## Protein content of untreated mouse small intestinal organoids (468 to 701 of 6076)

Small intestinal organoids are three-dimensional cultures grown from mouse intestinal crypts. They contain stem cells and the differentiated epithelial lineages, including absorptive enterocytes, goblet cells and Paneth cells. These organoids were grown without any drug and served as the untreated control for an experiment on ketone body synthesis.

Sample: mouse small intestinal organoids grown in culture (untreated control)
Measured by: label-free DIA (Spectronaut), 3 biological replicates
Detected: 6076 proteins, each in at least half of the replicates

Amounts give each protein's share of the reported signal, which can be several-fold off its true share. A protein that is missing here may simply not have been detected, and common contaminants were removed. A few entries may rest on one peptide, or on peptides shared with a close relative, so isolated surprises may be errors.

gene_name	protein	share (%)
Sf3b1	Splicing factor 3B subunit 1	0.039
Shmt1	Serine hydroxymethyltransferase, cytosolic	0.039
Rpl32	Large ribosomal subunit protein eL32	0.039
Rnpep	Aminopeptidase B	0.039
Ddx6	Probable ATP-dependent RNA helicase DDX6	0.039
Pigr	Polymeric immunoglobulin receptor	0.039
Dnpep	Aspartyl aminopeptidase	0.039
Cda	Cytidine deaminase	0.038
Myh10	Myosin-10	0.038
Prpf8	Pre-mRNA-processing-splicing factor 8	0.038
Hyou1	Hypoxia up-regulated protein 1	0.038
Psma1	Proteasome subunit alpha type-1	0.038
Rcc1	Regulator of chromosome condensation	0.038
S100a10	Protein S100-A10	0.038
Kars1	Lysine--tRNA ligase	0.038
Ctnnd1	Catenin delta-1	0.038
Eif4h	Eukaryotic translation initiation factor 4H	0.038
Idh3a	Isocitrate dehydrogenase [NAD] subunit alpha, mitochondrial	0.038
Vat1	Synaptic vesicle membrane protein VAT-1 homolog	0.038
Blmh	Bleomycin hydrolase	0.038
Psmc3	26S proteasome regulatory subunit 6A	0.038
Ogdh	2-oxoglutarate dehydrogenase complex component E1	0.038
Phgdh	D-3-phosphoglycerate dehydrogenase	0.037
Snrpd1	Small nuclear ribonucleoprotein Sm D1	0.037
Cad	Multifunctional protein CAD	0.037
Pdia4	Protein disulfide-isomerase A4	0.037
Hkdc1	Hexokinase HKDC1	0.037
Hnrnpl	Heterogeneous nuclear ribonucleoprotein L	0.037
Ahsa1	Activator of 90 kDa heat shock protein ATPase homolog 1	0.037
Macroh2a1	Core histone macro-H2A.1	0.037
Pcbp2	Poly(rC)-binding protein 2	0.037
Idh2	Isocitrate dehydrogenase [NADP], mitochondrial	0.037
Snrpa1	U2 small nuclear ribonucleoprotein A'	0.037
Akr7a2	Aflatoxin B1 aldehyde reductase member 2	0.037
Nars1	Asparagine--tRNA ligase, cytoplasmic	0.037
Nipsnap1	Protein NipSnap homolog 1	0.037
Sf3b3	Splicing factor 3B subunit 3	0.036
Cd79a	B-cell antigen receptor complex-associated protein alpha chain	0.036
Reep6	Receptor expression-enhancing protein 6	0.036
Psmc6	26S proteasome regulatory subunit 10B	0.036
Tpm3	Tropomyosin alpha-3 chain	0.036
Anxa11	Annexin A11	0.036
Ndufs3	NADH dehydrogenase [ubiquinone] iron-sulfur protein 3, mitochondrial	0.036
Snu13	NHP2-like protein 1	0.036
Copb2	Coatomer subunit beta'	0.036
Txndc17	Thioredoxin domain-containing protein 17	0.036
Ak3	GTP:AMP phosphotransferase AK3, mitochondrial	0.036
Lmnb1	Lamin-B1	0.036
Gmps	GMP synthase [glutamine-hydrolyzing]	0.036
Mmp7	Matrilysin	0.036
Loxl4	Lysyl oxidase homolog 4	0.036
Asns	Asparagine synthetase [glutamine-hydrolyzing]	0.036
Dek	Protein DEK	0.036
Dynll2	Dynein light chain 2, cytoplasmic	0.036
Pcbd1	Pterin-4-alpha-carbinolamine dehydratase	0.035
Acat1	Acetyl-CoA acetyltransferase, mitochondrial	0.035
Rpl36	Large ribosomal subunit protein eL36	0.035
Adss2	Adenylosuccinate synthetase isozyme 2	0.035
Cdc42	Cell division control protein 42 homolog	0.035
Impa1	Inositol monophosphatase 1	0.035
Mtatp8	ATP synthase F(0) complex subunit 8	0.035
Cacybp	Calcyclin-binding protein	0.035
Myh14	Myosin-14	0.035
Prmt1	Protein arginine N-methyltransferase 1	0.035
Sec31a	Protein transport protein Sec31A	0.035
Hspa4	Heat shock 70 kDa protein 4	0.035
Slc25a11	Mitochondrial 2-oxoglutarate/malate carrier protein	0.035
Rps27	Small ribosomal subunit protein eS27	0.035
Rnps1	RNA-binding protein with serine-rich domain 1	0.035
Grhpr	Glyoxylate reductase/hydroxypyruvate reductase	0.035
Ezr	Ezrin	0.035
Npc2	NPC intracellular cholesterol transporter 2	0.035
Rbm3	RNA-binding protein 3	0.035
Mcm5	DNA replication licensing factor MCM5	0.035
Eif3h	Eukaryotic translation initiation factor 3 subunit H	0.035
Ndufa9	NADH dehydrogenase [ubiquinone] 1 alpha subcomplex subunit 9, mitochondrial	0.035
Dctn1	Dynactin subunit 1	0.035
Eef1d	Elongation factor 1-delta	0.035
Crip1	Cysteine-rich protein 1	0.034
Glo1	Lactoylglutathione lyase	0.034
Ddt	D-dopachrome decarboxylase	0.034
Uqcr11	Cytochrome b-c1 complex subunit 10	0.034
Aifm1	Apoptosis-inducing factor 1, mitochondrial	0.034
S100a11	Protein S100-A11	0.034
Gtf2i	General transcription factor II-I	0.034
Tardbp	TAR DNA-binding protein 43	0.034
Hm13	Signal peptide peptidase	0.034
Ndnf	Protein NDNF	0.034
G6pdx	Glucose-6-phosphate 1-dehydrogenase X	0.034
Ctsb	Cathepsin B	0.034
Uqcrq	Cytochrome b-c1 complex subunit 8	0.034
Gss	Glutathione synthetase	0.034
Rpia	Ribose-5-phosphate isomerase	0.034
Sqor	Sulfide:quinone oxidoreductase, mitochondrial	0.034
Ephx1	Epoxide hydrolase 1	0.034
Gale	UDP-glucose 4-epimerase	0.034
Samm50	Sorting and assembly machinery component 50 homolog	0.033
Sod2	Superoxide dismutase [Mn], mitochondrial	0.033
Spr	Sepiapterin reductase	0.033
Ehhadh	Peroxisomal bifunctional enzyme	0.033
Fth1	Ferritin heavy chain	0.033
Mcm3	DNA replication licensing factor MCM3	0.033
Ugt2a3	UDP-glucuronosyltransferase 2A3	0.033
Hivep3	Transcription factor HIVEP3	0.033
Defa24	Alpha-defensin 24	0.033
Acat2	Acetyl-CoA acetyltransferase, cytosolic	0.033
Top2a	DNA topoisomerase 2-alpha	0.033
Adh5	Alcohol dehydrogenase class-3	0.033
Nsdhl	Sterol-4-alpha-carboxylate 3-dehydrogenase, decarboxylating	0.033
Atad3a	ATPase family AAA domain-containing protein 3A	0.033
Pgp	Glycerol-3-phosphate phosphatase	0.033
Psmd14	26S proteasome non-ATPase regulatory subunit 14	0.033
Sptbn1	Spectrin beta chain, non-erythrocytic 1	0.033
Capzb	F-actin-capping protein subunit beta	0.033
Slc3a2	Amino acid transporter heavy chain SLC3A2	0.033
Rabl2	Rab-like protein 2A	0.032
Arpc1b	Actin-related protein 2/3 complex subunit 1B	0.032
Defa9	Alpha-defensin 9	0.032
Ppid	Peptidyl-prolyl cis-trans isomerase D	0.032
Eml4	Echinoderm microtubule-associated protein-like 4	0.032
Mapk1	Mitogen-activated protein kinase 1	0.032
Lbr	Delta(14)-sterol reductase LBR	0.032
Psmc1	26S proteasome regulatory subunit 4	0.032
Abcd3	ATP-binding cassette sub-family D member 3	0.032
Srrt	Serrate RNA effector molecule homolog	0.032
Dhrs1	Dehydrogenase/reductase SDR family member 1	0.032
Dld	Dihydrolipoyl dehydrogenase, mitochondrial	0.032
Ppp1ca	Serine/threonine-protein phosphatase PP1-alpha catalytic subunit	0.032
Timm13	Mitochondrial import inner membrane translocase subunit Tim13	0.032
Vps35	Vacuolar protein sorting-associated protein 35	0.032
Gfpt1	Glutamine--fructose-6-phosphate aminotransferase [isomerizing] 1	0.032
Mt-Cyb	Cytochrome b	0.031
Ddx21	Nucleolar RNA helicase 2	0.031
Ndufa7	NADH dehydrogenase [ubiquinone] 1 alpha subcomplex subunit 7	0.031
Nherf1	Na(+)/H(+) exchange regulatory cofactor NHE-RF1	0.031
Echs1	Enoyl-CoA hydratase, mitochondrial	0.031
Hmga1	High mobility group protein HMG-I/HMG-Y	0.031
Enpep	Glutamyl aminopeptidase	0.031
Snrnp70	U1 small nuclear ribonucleoprotein 70 kDa	0.031
Qdpr	Dihydropteridine reductase	0.031
Eif4b	Eukaryotic translation initiation factor 4B	0.031
Eif2s2	Eukaryotic translation initiation factor 2 subunit 2	0.031
Atp5f1e	ATP synthase F(1) complex subunit epsilon, mitochondrial	0.031
Ugt1a1	UDP-glucuronosyltransferase 1A1	0.031
Eif4g1	Eukaryotic translation initiation factor 4 gamma 1	0.031
Psma7	Proteasome subunit alpha type-7	0.031
Lars1	Leucine--tRNA ligase, cytoplasmic	0.031
Ugt2b17	UDP-glucuronosyltransferase 2B17	0.031
Hprt1	Hypoxanthine-guanine phosphoribosyltransferase	0.03
Ap2m1	AP-2 complex subunit mu	0.03
Tmem258	Dolichyl-diphosphooligosaccharide--protein glycosyltransferase subunit TMEM258	0.03
Mat2a	S-adenosylmethionine synthase isoform type-2	0.03
Aco1	Cytoplasmic aconitate hydratase	0.03
Vapa	Vesicle-associated membrane protein-associated protein A	0.03
Mvp	Major vault protein	0.03
Cth	Cystathionine gamma-lyase	0.03
Psmb2	Proteasome subunit beta type-2	0.03
Pih1d1	PIH1 domain-containing protein 1	0.03
Capza1	F-actin-capping protein subunit alpha-1	0.03
Grpel1	GrpE protein homolog 1, mitochondrial	0.03
Acads	Short-chain specific acyl-CoA dehydrogenase, mitochondrial	0.03
Hsd17b13	17-beta-hydroxysteroid dehydrogenase 13	0.03
Gsr	Glutathione reductase, mitochondrial	0.03
Psma3	Proteasome subunit alpha type-3	0.029
Gars1	Glycine--tRNA ligase	0.029
Tpm1	Tropomyosin alpha-1 chain	0.029
Ndufb11	NADH dehydrogenase [ubiquinone] 1 beta subcomplex subunit 11, mitochondrial	0.029
Sfxn1	Sideroflexin-1	0.029
U2surp	U2 snRNP-associated SURP motif-containing protein	0.029
Pafah1b2	Platelet-activating factor acetylhydrolase IB subunit alpha2	0.029
Ppp1r7	Protein phosphatase 1 regulatory subunit 7	0.029
Cox7c	Cytochrome c oxidase subunit 7C, mitochondrial	0.029
Msmo1	Methylsterol monooxygenase 1	0.029
Lta4h	Leukotriene A-4 hydrolase	0.029
Eif3e	Eukaryotic translation initiation factor 3 subunit E	0.029
Pank3	Pantothenate kinase 3	0.029
Aldh16a1	Aldehyde dehydrogenase family 16 member A1	0.029
Snrpd2	Small nuclear ribonucleoprotein Sm D2	0.029
Ppih	Peptidyl-prolyl cis-trans isomerase H	0.029
Psmc5	26S proteasome regulatory subunit 8	0.029
Suclg1	Succinate--CoA ligase [ADP/GDP-forming] subunit alpha, mitochondrial	0.029
Ddx39a	ATP-dependent RNA helicase DDX39A	0.029
Akr1b1	Aldo-keto reductase family 1 member B1	0.029
Eprs1	Bifunctional glutamate/proline--tRNA ligase	0.029
Mal2	Protein MAL2	0.029
Uba3	NEDD8-activating enzyme E1 catalytic subunit	0.029
Arhgap1	Rho GTPase-activating protein 1	0.029
Alyref	THO complex subunit 4	0.029
Tomm22	Mitochondrial import receptor subunit TOM22 homolog	0.029
Dars1	Aspartate--tRNA ligase, cytoplasmic	0.029
Nfu1	NFU1 iron-sulfur cluster scaffold homolog, mitochondrial	0.029
Plin3	Perilipin-3	0.029
Ndufv1	NADH dehydrogenase [ubiquinone] flavoprotein 1, mitochondrial	0.029
Ndufa4	Cytochrome c oxidase subunit NDUFA4	0.028
Psmb5	Proteasome subunit beta type-5	0.028
Cpsf6	Cleavage and polyadenylation specificity factor subunit 6	0.028
Nop56	Nucleolar protein 56	0.028
Psmb6	Proteasome subunit beta type-6	0.028
Psma5	Proteasome subunit alpha type-5	0.028
Lsm4	U6 snRNA-associated Sm-like protein LSm4	0.028
Dhcr7	7-dehydrocholesterol reductase	0.028
Psat1	Phosphoserine aminotransferase	0.028
Mcm7	DNA replication licensing factor MCM7	0.028
Eps15	Epidermal growth factor receptor substrate 15	0.028
Galk1	Galactokinase	0.028
Arpc2	Actin-related protein 2/3 complex subunit 2	0.028
mt-Nd3	NADH-ubiquinone oxidoreductase chain 3	0.028
Defa20	Alpha-defensin 20	0.028
Cyp2j6	Cytochrome P450 2J6	0.028
Mat2b	Methionine adenosyltransferase 2 subunit beta	0.028
Impdh2	Inosine-5'-monophosphate dehydrogenase 2	0.028
Ptma	Prothymosin alpha	0.028
Casp6	Caspase-6	0.028
Ndufa8	NADH dehydrogenase [ubiquinone] 1 alpha subcomplex subunit 8	0.028
Ube2k	Ubiquitin-conjugating enzyme E2 K	0.028
B4galnt1	Beta-1,4 N-acetylgalactosaminyltransferase 1	0.028
Mthfd1l	Monofunctional C1-tetrahydrofolate synthase, mitochondrial	0.028
Naip5	Baculoviral IAP repeat-containing protein 1e	0.028
Clps	Colipase	0.028
St13	Hsc70-interacting protein	0.028
Atp5mk	ATP synthase F(0) complex subunit k, mitochondrial	0.027
Hnrnpdl	Heterogeneous nuclear ribonucleoprotein D-like	0.027
Rnh1	Ribonuclease inhibitor	0.027
Psmc4	26S proteasome regulatory subunit 6B	0.027
Rab18	Ras-related protein Rab-18	0.027
Supt16h	FACT complex subunit SPT16	0.027
Eif3f	Eukaryotic translation initiation factor 3 subunit F	0.027
Psma6	Proteasome subunit alpha type-6	0.027
Mogs	Mannosyl-oligosaccharide glucosidase	0.027
Aldh3a2	Aldehyde dehydrogenase family 3 member A2	0.027
Tnpo1	Transportin-1	0.027
Uqcrfs1	Cytochrome b-c1 complex subunit Rieske, mitochondrial	0.027
Nomo1	BOS complex subunit NOMO1	0.027
Dennd2c	DENN domain-containing protein 2C	0.027